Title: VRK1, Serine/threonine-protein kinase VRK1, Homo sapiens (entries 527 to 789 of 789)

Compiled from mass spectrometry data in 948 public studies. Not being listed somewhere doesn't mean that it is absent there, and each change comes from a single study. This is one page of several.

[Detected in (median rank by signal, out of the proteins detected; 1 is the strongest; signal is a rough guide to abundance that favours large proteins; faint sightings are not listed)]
intestinal epithelial cell monolayers: no. 3400 of 5500 (1 study)
jejunal enteroids: no. 3800 of 6700 (1 study)
tumor: no. 3700 of 6200 (1 study)
HUVEC-CS cells: no. 3600 of 5900 (1 study)
LX-2 cells: no. 4100 of 7300 (2 studies, 3900 to 4200)
granulosa cells: no. 3600 of 5700 (1 study)
dentate gyrus: no. 3300 of 4900 (1 study)
patient-derived tumoroids: no. 3900 of 6600 (1 study)
transplanted colon organoids: no. 4000 of 6700 (1 study)
soleus muscle: no. 3700 of 5800 (1 study)
colon goblet cells: no. 4000 of 6800 (1 study)
gingival fibroblasts (Homo sapiens with Human alphaherpesvirus 1): no. 3500 of 5200 (1 study)
dermal fibroblasts: no. 4000 of 6400 (3 studies, 3200 to 5000)
NCI-H292 cells: no. 3900 of 6000 (1 study)
head and neck squamous cell carcinoma tumor: no. 4900 of 9200 (1 study)
skin tumor: no. 4200 of 6500 (1 study)
MD55A3 cells: no. 4500 of 7700 (1 study)
skin organoid epidermis: no. 4400 of 7100 (1 study)
IMR-90 cells: no. 4500 of 7500 (1 study)
organotypic epidermis: no. 4300 of 6700 (1 study)
pancreatic neuroendocrine neoplasm: no. 4500 of 7000 (1 study)
colorectal adenoma: no. 4300 of 6300 (2 studies, 3600 to 5000)
A-498 cells: no. 5100 of 7400 (1 study)
articular chondrocytes: no. 5000 of 7200 (1 study)
valve interstitial cells: no. 5100 of 7600 (1 study)

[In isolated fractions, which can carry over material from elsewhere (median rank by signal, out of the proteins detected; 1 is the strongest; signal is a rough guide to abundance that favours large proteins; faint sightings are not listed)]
REH cells, nucleus: no. 80 of 1400 (1 study)
HAP1 cells, nucleus: no. 120 of 2400 (1 study)
Jurkat cells, nucleus: no. 110 of 1900 (1 study)
KBM-7 cells, chromatin: no. 230 of 3200 (1 study)
HEK293 cells, nucleus: no. 140 of 1200 (1 study)
HCT116 cells, nucleoli: no. 140 of 970 (1 study)
BEAS-2B cells, nucleus: no. 300 of 3600 (1 study)
HEK293 cells, Sarkosyl-soluble fraction: no. 300 of 3300 (1 study)
RPE1 cells, chromatin: no. 360 of 4600 (1 study)
RPE1 cells, DNA-protein cross-links: no. 280 of 2200 (1 study)
HL-60 cells, nucleus: no. 280 of 1900 (1 study)
Huh7 cells, nucleus: no. 440 of 4200 (1 study)
HEK293 cells, chromatin: no. 520 of 4500 (1 study)
naive pluripotent stem cells, chromatin: no. 680 of 5600 (1 study)
HEK293 cells, nucleoplasm: no. 550 of 3700 (2 studies, 400 to 710)
KG-1a cells, SMA-resistant membranes: no. 490 of 2700 (1 study)
fibroblasts, nucleus: no. 850 of 6600 (1 study)
pancreatic cancer cell lines, nucleus: no. 560 of 2800 (1 study)
fibroblasts, nucleus (Homo sapiens with Murine respirovirus): no. 870 of 6600 (1 study)
NCCIT cells, membranes: no. 660 of 3400 (1 study)
SU-DHL-5 cells, chromatin: no. 680 of 3400 (1 study)
PNT2 cells, membranes: no. 650 of 3000 (1 study)
BLaER1 cells, chromatin: no. 820 of 4800 (1 study)
HCT116 cells, nucleus: no. 690 of 3100 (4 studies, 320 to 830)
primary NK cells, extracellular vesicles: no. 520 of 1700 (1 study)
Jurkat cells, extracellular vesicles: no. 780 of 3600 (1 study)
HEK293T cells, microsomes: no. 1000 of 6400 (1 study)
U2OS cells, nucleus: no. 730 of 3100 (1 study)
K562 cells, NP-40-soluble fraction: no. 990 of 5400 (1 study)
MDA-MB-231 cells, nucleus: no. 970 of 4600 (1 study)
NGP cells, plasma membrane: no. 1100 of 5500 (1 study)
HEK293T cells, REEP5-positive ER membrane vesicles: no. 910 of 3700 (1 study)
HEK293 cells, soluble fraction: no. 1100 of 4300 (1 study)
Kelly cells, plasma membrane: no. 980 of 3400 (1 study)
iPSC-derived cardiac fibroblast matrix, decellularized extracellular matrix: no. 1600 of 5700 (1 study)
glioblastoma cells, mitochondria-associated membranes: no. 2000 of 7500 (1 study)
A549 cells, late endosomes (Homo sapiens with Influenza A virus): no. 2100 of 7200 (1 study)

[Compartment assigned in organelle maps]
nucleus: NCI-H1568 cells, NCI-H1975 cells, NCI-H2009 cells, NCI-H727 cells, Flp-In 293 cells, MRC-5 cells, HEK293 cells
chromatin: U2OS cells, THP-1 cells
nucleosol: HCC827 cells, MCF7 cells, NCI-H322 cells

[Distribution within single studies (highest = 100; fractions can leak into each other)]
haematopoietic and lymphoid cancer cell lines 100, thyroid cancer cells 79, upper aerodigestive tract cancer cell lines 69, urinary tract cancer cells 61, down to kidney cancer cell lines 26
LCC2 cells 100, MCF7 cells 91, HCC1187 cells 90, HCC1954 cells 87, down to SK-BR-3 cells 57
induced pluripotent stem cells 100, embryoid bodies 98, foreskin fibroblasts 51
RKO cells 100, induced pluripotent stem cells 59, HT-29 cells 29
embryonic stem cells 100, embryoid bodies 97, foreskin fibroblasts 46
embryonic stem cells 100, embryoid bodies 93, foreskin fibroblasts 56
KG-1a cells 100, RS4;11 cells 96, Kasumi-1 cells 95, PLB-985 cells 88, down to SKM-1 cells 38
A375 cells 100, RPMI-7951 cells 98, SH-4 cells 67, SK-MEL-3 cells 53, down to SK-MEL-1 cells 33
Jurkat cells 100, TANOUE cells 72, HPB-ALL cells 72, Kasumi-2 cells 56, down to ALL-PO cells 6
KYSE-270 cells 100, SU.86.86 cells 61, COR-L24 cells 27, TT cells 15
embryonic stem cells 100, 2102Ep cells 47
induced pluripotent stem cells 100, iPSC-derived endothelial cells 13, HUVEC 13
Jurkat cells 100, HEK293T cells 46, CAL-33 cells 33, SK-N-AS cells 29
HEK293T cells 100, HCT116 cells 96, RPE1 cells 62, U2OS cells 41
SNU-182 cells 100, PLC/PRF/5 cells 88, HuH-6 cells 76, HuH-1 cells 59, down to SNU-387 cells 26
SK-MEL-147 cells 100, Jurkat cells 87, K562 cells 74, LPS141 cells 73, down to NCI-H1975 cells 27
K562 cells 100, Jurkat cells 59, HEK293 cells 54, MCF7 cells 32, down to HepG2 cells 8
SNU-182 cells 100, PLC/PRF/5 cells 88, Huh-6 cells 76, HuH-1 cells 59, down to SNU-387 cells 26
GIN28 cells 100, GIN8 cells 88, astrocytes 36, GIN31 cells 33
NIH:OVCAR-3 cells 100, ES-2 cells 81, A2780 cells 79, IGROV1 cells 64, down to OVSAHO cells 36
fractions of neural stem cells: nucleus 100, whole 10, cytosol 3
fractions of MDA-MB-231 cells: small extracellular vesicles 100, blebbisomes 20, motile vesicles 12

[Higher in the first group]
primary human brain astrocytes cultured from healthy cortical tissue | HIV-1 and SARS-CoV-2 co-infection vs mock | 1.5x (n=3)
human C3A hepatocellular carcinoma cells | 3D culture vs 2D culture | 2.1x (n=3)
crude chromatin fraction of human HEK293 cells | heat shock vs control | 4.8x (n=3)
crude chromatin fraction of human HEK293 cells | heat shock followed by recovery vs control | 4x (n=3)
human HFF-1 foreskin fibroblasts | HCMV infection (72 h) vs mock, in wild-type cells | 1.8x (n=4)
human HFF-1 foreskin fibroblasts | HCMV infection (72 h) vs mock, in ZAP knockout cells | 2x (n=4)
human HMC3 microglial cells | narciclasine (24 h) vs DMSO | 1.6x (n=3)
H9 human embryonic stem cells differentiating into induced neurons by NGN2 induction | day 1 vs day 0 of neuronal differentiation | 1.7x (n=2)
H9 human embryonic stem cells differentiating into induced neurons by NGN2 induction | day 2 vs day 0 of neuronal differentiation | 1.4x (n=2)
human induced pluripotent stem cells 201B7 vs human dermal fibroblasts HDF1388 in culture | iPSC 201B7 vs parental dermal fibroblasts | 5.9x (n=3)
laser-microdissected inner epidermis (excluding stratum corneum) of human skin biopsies | lesional vs non-lesional skin of psoriasis patients | 1.5x (n=8)
small extracellular vesicles from the supernatant of human iPSC-derived astrocytes | JC polyomavirus infection (day 14) vs mock infection | quantified only in JCPyV D14 (n=4)
small extracellular vesicles from the supernatant of human iPSC-derived astrocytes | JC polyomavirus infection (day 21) vs mock infection | quantified only in JCPyV D21 (n=4)
human KOLF2.1J iPSCs differentiated into neurons in culture | day 3 of neuronal differentiation vs undifferentiated iPSCs | 1.6x (n=5)
human NGN3-inducible iPSC-derived neurons (NGN3m line) differentiated in culture | day 1 vs day 0 of doxycycline-induced NGN3 differentiation | 1.6x (n=3)
human NGN3-inducible iPSC-derived neurons (NGN3m line) differentiated in culture | day 3 vs day 0 of doxycycline-induced NGN3 differentiation | 2.1x (n=3)
human KGN granulosa tumor cells | PUM2 siRNA vs non-targeting siRNA | 1.8x (n=3)
early-stage non-small cell lung cancer tumours | large cell neuroendocrine carcinoma vs adenocarcinoma | 1.9x (n=10)
human MCF7 breast cancer cells | miR-200c knockout vs wild type, both treated with 5 µM doxorubicin for 6 h | 1.7x (n=3)
human MDA-MB-231 breast cancer cells vs human MCF-10A breast epithelial cells | MDA-MB-231 triple-negative breast cancer cells vs non-tumorigenic MCF-10A cells | 8.2x (n=9)
CD14+ monocytes purified from human peripheral blood and cultured 4 h in RPMI with 5% FCS | LPS (100 ng/ml, 4 h) vs unstimulated | 2.2x (n=5)
human PANC-1 pancreatic carcinoma cells | vvDD-IL15 vaccinia virus infection vs mock | 1.5x (n=4)
human PANC-1 pancreatic carcinoma cells | vvDD-IL2 vaccinia virus infection vs mock | 1.5x (n=4)
laser-microdissected cells from formalin-fixed prostate tissue of a patient with signet ring cell carcinoma | signet ring carcinoma cells vs non-cancerous epithelial cells | 4.3x (n=3)
human induced pluripotent stem cell-derived retinal pigment epithelium monolayers | 48 h after enzymatic dissociation vs undissociated monolayer | 1.9x (n=3)
human RPE1 cells arrested in G1 with palbociclib | enlarged cells vs contact-inhibited cells, both in palbociclib for 6 days | 1.4x (n=3)
PMA-differentiated human THP-1 macrophages | MVA infection (12 h) vs mock-infected (12 h) | 1.3x (n=2)
PMA-differentiated human THP-1 macrophages | MVA infection with cytosine arabinoside (12 h) vs mock-infected (12 h) | 1.3x (n=2)
human U1 promonocytic cells latently infected with HIV-1 | DON vs untreated | 1.3x (n=3)
human U-2 OS osteosarcoma cells | 32 °C vs 37 °C in non-silencing control cells | 1.7x (n=4)
human U-2 OS osteosarcoma cells | 32 °C vs 37 °C in CPSF6 knockdown cells | 1.7x (n=4)
human U-2 OS osteosarcoma cells | IFN-γ (24 h) vs untreated control at 24 h | 3x (n=3)
human U937 promonocytic cells | DON vs untreated | 1.5x (n=3)
human U937 promonocytic cells | DON plus prostratin vs untreated | 1.5x (n=3)

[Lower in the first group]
human 1BR3-hTERT immortalized fibroblasts | 6 Gy irradiation (48 h) vs untreated, in PBRM1 knockout cells | 2x (n=2)
human 22Rv1 prostate cancer cells vs human RWPE-1 benign prostate epithelial cells | 22Rv1 prostate cancer cells vs benign RWPE-1 cells, both in MEM | 1.9x (n=3)
human A549 lung adenocarcinoma cells | bleomycin (60 ug/mL, 72 h) vs DMSO control | 2.5x (n=5)
human A549 lung carcinoma cells | PRDX6 knockdown vs control siRNA | 2.2x (n=3)
human A673 Ewing sarcoma cells with doxycycline-inducible EWSR1-FLI1 shRNA | doxycycline-induced EWSR1-FLI1 knockdown vs untreated | 1.7x (n=3)
human ASC/TERT1 adipose-derived mesenchymal stem cells carrying an empty vector | osteogenic induction for 14 days vs growth medium (day 0), mock control cells | 1.9x (n=3)
engineered cardiac microtissues from human embryonic stem cell-derived cardiomyocytes and fibroblasts | hESC-macrophage engraftment vs no macrophages, day 3 | 1.6x (n=7)
human CD4+ T cells infected in vitro with wild-type HIV-1 | tazemetostat vs DMSO, wild-type HIV-1 infection | 1.5x (n=6)
human cerebral organoids derived from stem cells | day 70 vs day 0 of differentiation | 1.6x (n=4)
human cerebral organoids derived from stem cells | day 120 vs day 0 of differentiation | 1.8x (n=4)
10-week cortical organoids differentiated from human induced pluripotent stem cells vs human induced pluripotent stem cells (UCLiOO017-A-1 line) | cortical organoids (IDMA medium) vs undifferentiated iPSCs | 2.7x (n=3)
10-week cortical organoids differentiated from human induced pluripotent stem cells vs human induced pluripotent stem cells (UCLiOO017-A-1 line) | cortical organoids (BrainPhys medium) vs undifferentiated iPSCs | 2.5x (n=3)
cultured human cells | FBL knockdown vs scrambled control, 96 h | 1.6x (n=3)
human neural stem cells differentiated in culture for 14 days vs human neural stem cells in culture | 14 days of differentiation (PBS) vs undifferentiated | 1.7x (n=3)
human neocortex-derived neuroepithelial stem cell cultures | 60 days of differentiation vs undifferentiated stem cells | 2.2x (n=3)
human neocortex-derived neuroepithelial stem cell cultures | 90 days of differentiation vs undifferentiated stem cells | 2.2x (n=3)
human neocortex-derived neuroepithelial stem cell cultures | 120 days of differentiation vs undifferentiated stem cells | 2.1x (n=2)
human EW-7 Ewing sarcoma cells with doxycycline-inducible EWSR1-FLI1 shRNA | doxycycline-induced EWSR1-FLI1 knockdown vs untreated | 1.9x (n=3)
human HCC827 lung adenocarcinoma cells | gefitinib-resistant HCC827/GR vs parental HCC827 | 3x (n=3)
human HCCLM3 hepatocellular carcinoma cells | TGFB1 (10 ng/mL, 48 h) vs untreated | 1.8x (n=3)
human HCT116 colorectal cancer cells | CSC-enriched spheroids in serum-free 3D culture vs adherent parental cells in serum-containing medium | 4.9x (n=3)
urea-soluble insoluble fraction of human HEK293 cells transfected with huntingtin exon 1 constructs | Httex1 72Q vs Httex1 16Q | 1.8x (n=3)
urea-soluble insoluble fraction of human HEK293 cells transfected with huntingtin exon 1 constructs | Httex1 72Q-GFP vs GFP alone | 2x (n=3)
human HEK293T cells | chronic heat stress 39 °C for 4 days vs 37 °C, wild type | 1.9x (n=3)
human HEK293T cells | chronic heat stress 39 °C for 1 day vs 37 °C, Hsp90α knockout | 1.9x (n=3)
human HEK293T cells | chronic heat stress 39 °C for 4 days vs 37 °C, Hsp90α knockout | 2.1x (n=3)
human HEK293T cells | chronic heat stress 39 °C for 1 day vs 37 °C, Hsp90β knockout | 1.7x (n=3)
human HEK293T cells | chronic heat stress 39 °C for 4 days vs 37 °C, Hsp90β knockout | 1.7x (n=3)
lysosomes purified from human HEK293T cells | LYSET knockout vs wild type | 2.3x (n=3)
human HT-29 colorectal adenocarcinoma cells | 25 µM mitragynine (24 h) vs DMSO vehicle | 1.5x (n=5)
human Huh7 hepatoma cells | SARS-CoV infection (24 h) vs mock | 1.4x (n=3)
human imBMEP-A immortalized bone marrow erythroid progenitor cells | day 7 vs day 0 of differentiation | 2.9x (n=8)
NP-40-soluble fraction of human IMR90 lung fibroblasts | replicative senescent vs proliferative | 1.9x (n=4)
NP-40-soluble fraction of human IMR90 lung fibroblasts | replicative senescent vs proliferative, both ATP-supplemented | 2.1x (n=4)
total lysate of human IMR90 lung fibroblasts | replicative senescent vs proliferative | 2x (n=4)
proliferative early-passage human IMR90 lung fibroblasts | Inflachromene (5 days) vs untreated | 5.1x (n=3)
proliferative early-passage human IMR90 lung fibroblasts | serum starvation (0.01% FBS, 1 day) vs complete medium | 3.2x (n=3)
proliferative early-passage human IMR90 lung fibroblasts | hydrogen peroxide (2 h, lysed 24 h later) vs untreated | 1.5x (n=3)
human IMR90 lung fibroblasts | replicative senescence vs proliferative cells | 1.5x (n=4)
human hiPSC-derived Ngn2-induced neurons vs human hiPSCs | Ngn2-induced neurons (18 days) vs hiPSCs | 2.3x (n=2)
human iPSC-derived NGN2-induced glial-free excitatory neurons (igNeurons) differentiated from iPSCs | 9 days of differentiation vs undifferentiated iPSCs | 2.8x (n=3)
human iPSC-derived NGN2-induced glial-free excitatory neurons (igNeurons) differentiated from iPSCs | day 15 vs day 9 of differentiation | 1.7x (n=3)
human iPSC-derived NGN2-induced glial-free excitatory neurons (igNeurons) differentiated from iPSCs | day 40 neurons vs undifferentiated iPSCs | 6.2x (n=3)
human iPSC-derived cardiomyocytes | day 60 vs day 5 of maturation, wild type | 6.9x (n=3)
human iPSC-derived cardiomyocytes | day 60 vs day 5 of maturation, cTnC D65A mutant | 3.4x (n=3)
human iPSC-derived endothelial cells vs human induced pluripotent stem cells | iPSC-derived endothelial cells (day 21) vs undifferentiated iPSCs | 7.1x (n=3)
human induced pluripotent stem cells differentiated into keratinocytes in culture | day 17 of differentiation vs day 0 | 2.6x (n=5)
human KOLF2.1J iPSCs differentiated into neurons in culture | day 10 of neuronal differentiation vs undifferentiated iPSCs | 1.6x (n=5)
human KOLF2.1J iPSCs differentiated into neurons in culture | day 14 of neuronal differentiation vs undifferentiated iPSCs | 2.3x (n=5)
human KOLF2.1J iPSCs differentiated into neurons in culture | day 21 of neuronal differentiation vs undifferentiated iPSCs | 2.5x (n=5)
human KOLF2.1J iPSCs differentiated into neurons in culture | day 28 of neuronal differentiation vs undifferentiated iPSCs | 2.2x (n=5)
human NGN3-inducible iPSC-derived neurons (NGN3m line) differentiated in culture | day 5 vs day 3 of doxycycline-induced NGN3 differentiation | 1.6x (n=3)
human Ff-I01 iPSCs differentiated into hepatocyte-like cells in 2D culture | day 7 of differentiation vs day 0 iPSCs | 1.9x (n=3)
human Ff-I01 iPSCs differentiated into hepatocyte-like cells in 2D culture | day 9 of differentiation vs day 0 iPSCs | 1.5x (n=3)
human Ff-I01 iPSCs differentiated into hepatocyte-like cells in 2D culture | day 11 of differentiation vs day 0 iPSCs | 1.7x (n=3)
human Ff-I01 iPSCs differentiated into hepatocyte-like cells in 2D culture | day 13 of differentiation vs day 0 iPSCs | 3.2x (n=3); this study has 2 more such comparisons
human jejunal enteroids derived from adult stem cells | apical-out suspension culture vs Matrigel culture, both in differentiation medium for 6 days | 6.4x (n=4)
NP-40-soluble proteins of human K562 cells | heat shock (0 h recovery) vs mock shock | 1.6x (n=3)
NP-40-soluble proteins of human K562 cells | heat shock (1 h recovery) vs mock shock | 1.6x (n=3)
NP-40-soluble proteins of human K562 cells | heat shock (2 h recovery) vs mock shock | 1.7x (n=3)
NP-40-soluble proteins of human K562 cells | heat shock (3 h recovery) vs mock shock | 1.8x (n=3)
lysosomes isolated by Lyso-IP from human K562 CRISPRi cells (total lysosomal extract) | ATP6V1E1 knockdown vs non-targeting control | 2x (n=3)
immortalized human KM155C25 skeletal muscle satellite cells | differentiation day 2 (48 h) vs proliferating myoblasts (day -1) | 1.3x (n=3)
immortalized human KM155C25 skeletal muscle satellite cells | differentiation day 3 (72 h) vs proliferating myoblasts (day -1) | 1.5x (n=3)
immortalized human KM155C25 skeletal muscle satellite cells | differentiation day 4 (96 h) vs proliferating myoblasts (day -1) | 1.6x (n=3)
human LM3 hepatocellular carcinoma cells | MALAT1 knockdown vs negative control | 2.1x (n=3)
human LNCaP prostate cancer cells vs human RWPE-1 benign prostate epithelial cells | LNCaP prostate cancer cells vs benign RWPE-1 cells, both in MEM | 1.5x (n=3)
human LNCaP cells grown in charcoal-stripped serum medium | 10 nM R1881 vs ethanol vehicle | 3x (n=3)
human LUHMES cells differentiated towards neurons in culture | day 15 of differentiation vs day 0, wild type | 1.7x (n=3)
monocyte-derived myeloid cells from healthy human blood donors vs monocytes from healthy human blood donors | M1 macrophages vs monocytes | 12x (n=3)
monocyte-derived myeloid cells from healthy human blood donors vs monocytes from healthy human blood donors | M2 macrophages vs monocytes | 4.5x (n=3)
human MCF10A cells | TGF-β1 (10 days) vs untreated | 1.6x (n=2)
human MDA-MB-231 breast cancer cells | palbociclib (7 days) vs DMSO, in serum-containing medium | 3x (n=2)
human MDA-MB-231 breast cancer cells | palbociclib (7 days) vs DMSO, serum-free medium for the last 24 h | 2.5x (n=3)
serum-free culture medium of human MDA-MB-231 breast cancer cells | palbociclib (7 days) vs DMSO | 1.5x (n=3)
human MHH-ES-1 Ewing sarcoma cells with doxycycline-inducible EWSR1-FLI1 shRNA | doxycycline-induced EWSR1-FLI1 knockdown vs untreated | 1.8x (n=3)
primary human myotubes differentiated in culture from skeletal muscle myoblasts in serum-free medium | day 10 vs day 1 of differentiation, without IGF1 | 2.3x (n=4)
primary human myotubes differentiated in culture from skeletal muscle myoblasts in serum-free medium | day 10 vs day 1 of differentiation, with IGF1 | 2.7x (n=4)
3D neural stem cell spheroids derived from human SBAD2 iPSCs by neural induction vs human SBAD2 induced pluripotent stem cells | day 21 neural stem cells vs day 0 iPSCs | 1.8x (n=5)
human high-grade serous ovarian cancer cells | BCL2 inhibitor (72 h) vs DMSO | 1.7x (n=3)
human high-grade serous ovarian cancer cells | MEK inhibitor (72 h) vs DMSO | 2.2x (n=3)
human PANC-1 pancreatic cancer cells | RMC-7977 (168 h) vs DMSO | 1.6x (n=3)
human pancreatic ductal adenocarcinoma cells | sotorasib (5 days) vs DMSO | 1.6x (n=3)
human PC3 prostate cancer cells vs human RWPE-1 benign prostate epithelial cells | PC3 prostate cancer cells vs benign RWPE-1 cells, both in MEM | 1.7x (n=3)
human ReNcell neural stem cells differentiated into neurons | day 3 vs day 0 of neuronal induction, 2D culture | 1.5x (n=2)
human ReNcell neural stem cells differentiated into neurons | day 8 vs day 0 of neuronal induction, 2D culture | 2.6x (n=2)
human ReNcell neural stem cells differentiated into neurons | day 18 vs day 0 of neuronal induction, 2D culture | 2.7x (n=2)
human ReNcell neural stem cells differentiated into neurons | day 3 vs day 0 of neuronal induction, 3D culture | 1.6x (n=2)
human RPE1 cells arrested in G1 with palbociclib | palbociclib 6 days vs 2 days | 1.6x (n=3)
human SH-SY5Y neuroblastoma cells | FT671 vs DMSO, undifferentiated | 1.8x (n=3)
human SH-SY5Y neuroblastoma cells | differentiation for 10 days vs undifferentiated, wild type | 3.6x (n=3)
human SW620 colorectal adenocarcinoma cells vs human SW480 colorectal adenocarcinoma cells | SW620 vs SW480 cells | 1.4x (n=3)
PMA-differentiated human THP-1 macrophages vs human THP-1 cells | PMA-differentiated M0 macrophages vs undifferentiated THP-1 monocytes | 3.2x (n=3)
human U-2 OS osteosarcoma cells | 39 °C vs 37 °C in CPSF6 knockdown cells | 1.7x (n=4)
nuclear fraction of human U2OS osteosarcoma cells | VRK1 knockdown vs control siRNA | quantified only in U2OS control (n=2)
human UM-Chor1 chordoma cells expressing Cas9 | TBXT-inhibiting DARPin D4 vs control DARPin E3_5, both with non-targeting sgRNA | 1.9x (n=3)
human UM-Chor1 chordoma cells expressing Cas9 | TBXT-inhibiting DARPin D4 vs control DARPin E3_5, both with IGFBP3 knockout | 2x (n=3)
human WaGa Merkel cell carcinoma cells | TA shRNA knockdown vs no knockdown, both with doxycycline for 9 days | 1.8x (n=3)
human WaGa Merkel cell carcinoma cells | TA shRNA knockdown vs wild type (10 days) | 1.5x (n=3)
human WI-38 fibroblast cells | aging vs control | 3.5x

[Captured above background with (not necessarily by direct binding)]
acyl-biotin exchange streptavidin pull-downs from human HEK293 cells | hydroxylamine-treated (S-palmitoylated protein enrichment) vs no hydroxylamine control | quantified only in hydroxylamine (n=4)
streptavidin pull-downs of biotinylated proteins from human HEK293T cells expressing BioID-Myc constructs | BioID-Myc-EYA4 pull-down vs BioID-Myc alone | 2.6x (n=4)
streptavidin-bead pull-downs from human HEK293T cell lysate | nucleosome pull-down vs empty beads | 47x (n=3)
streptavidin-bead pull-downs from human HEK293T cell lysate | chromatosome (unmodified H1.2) pull-down vs empty beads | 29x (n=3)
streptavidin pull-downs of biotinylated proteins from human HEK293 T-REx cells expressing miniTurboID-V5 | PRICKLE2 miniTurboID vs miniTurboID alone | 3.7x (n=5)
streptavidin pull-downs of biotinylated proteins from human HEK293 T-REx cells expressing miniTurboID-V5 | PRICKLE3 miniTurboID vs miniTurboID alone | 4.2x (n=5)
BAR pull-downs from human MCF7 cells | ERα BAR vs no-primary-antibody control | 4.8x (n=3)
RIME pull-downs from human MCF-7 cells | TRIM24 pull-down vs IgG | quantified only in MCF-7 TRIM24 (n=4)
RIME pull-downs from human MCF7 cells | anti-ER pull-down vs rabbit IgG, both DMSO-treated | quantified only in ER DMSO (n=4)
RIME pull-downs from human MCF7 cells | anti-ER pull-down vs rabbit IgG, both Nutlin-treated | quantified only in ER Nutlin (n=4)
human Group 3 medulloblastoma cells | NDP52 IP vs control IP, both irradiated | 2x (n=3)
RIME pull-downs from human OCI-Ly7 lymphoma cells | anti-BCOR pull-down vs rabbit IgG, DMSO-treated cells | 2.4x (n=4)
streptavidin pull-downs of biotinylated proteins from human U87-MG cells expressing doxycycline-induced MX2 constructs with TurboID | MX2-TurboID fusion vs TurboID released from MX2 (T2A control), both infected with HSV-1 | quantified only in MX2 HSV-1 (n=4)

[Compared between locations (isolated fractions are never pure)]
Homo sapiens | embryonal carcinoma cells vs foreskin fibroblasts | quantified only in EC cells (n=3)
Homo sapiens | primary adipocytes vs stromal vascular fraction | 5.2x lower (n=7)
Homo sapiens | blood outgrowth endothelial cells vs umbilical vein endothelial cells, both untreated | 2.6x lower (n=3)
Homo sapiens CD4+ T cells | nucleus vs cytosol, resting cells | 6.3x higher (n=3)
Homo sapiens cultured cells | nucleus vs cytoplasm in mock-infected cells | 20x higher (n=4)
Homo sapiens | embryonic stem cells vs foreskin fibroblasts | quantified only in hESCs (n=3)
laser-microdissected epithelial cells from human fallopian tube lesions and high-grade serous carcinoma | FOXJ1-positive vs FOXJ1-negative epithelium | 2.1x higher (n=25)
Homo sapiens | fibroblasts vs iPSCs | 1.8x lower (n=3)
Homo sapiens | foreskin fibroblasts vs H9 embryonic stem cells | 2.1x lower (n=3)
Homo sapiens | foreskin fibroblasts vs HS980 embryonic stem cells | 1.8x lower (n=3)
Homo sapiens HEK293F cells | nuclear fraction vs cytoplasmic fraction | 1.6x higher (n=4)
Homo sapiens | HT-29 cells vs iPSCs | 2x lower (n=3)
Homo sapiens | HUVECs vs iPSCs | 6x lower (n=3)
Homo sapiens iPSC-derived cortical neurons | neurites vs somata, wild-type ZNF804A | 2.1x lower (n=5)
Homo sapiens | KURAMOCHI vs NIHOVCAR3 cells | 2.4x lower (n=6)
sorted cells of the IDH1-mutant astrocytoma-derived line LGG275 after growth factor withdrawal | CD44-negative GLAST-negative oligodendrocyte-like cells vs CD44-positive GLAST-positive astrocyte-like cells | 3x higher (n=3)
Homo sapiens | low-density vs normal-density neutrophils, both from G-CSF-treated donors | 2.5x higher (n=6)
extracellular vesicles from human MDA-MB-231 breast cancer cells | MoVes vs small EVs | 7.7x lower (n=3)
human neural stem cells | nucleus vs whole cell input | 8.7x higher (n=4)
human neural stem cells | nucleus vs cytosol | 28x higher (n=4)
Homo sapiens | hSYN1::dTomato+ neurons vs SOX2::EGFP+ progenitors at day 40 | 1.4x lower (n=3)
Homo sapiens | RKO cells vs iPSCs | 1.7x higher (n=3)
Homo sapiens | skull vs pelvis | 1.8x lower (n=15)
Homo sapiens | whole adipose tissue vs stromal vascular fraction | 2.1x lower (n=7)

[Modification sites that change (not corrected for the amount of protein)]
S13 phosphorylation (Q99986): human BL-2 Burkitt lymphoma cells | 30 min anti-IgM stimulation vs unstimulated, both with DMSO solvent | 2.5x lower (n=2)
S13 phosphorylation (Q99986): human PANC-1 pancreatic carcinoma cells | vvDD-IL2 vaccinia virus infection vs mock | 1.4x higher (n=4)
S13 phosphorylation (Q99986): human retinal pigment epithelial cells | okadaic acid vs untreated | 1.8x higher (n=3)
S376 phosphorylation (Q99986): human NCI-H358 lung cancer cells | MRTX1257 (72 h) vs DMSO | 1.4x lower (n=4)
S376 phosphorylation (Q99986): human SU-DHL-4 cells | additional 10% serum (10 min) vs untreated | 84x higher (n=4)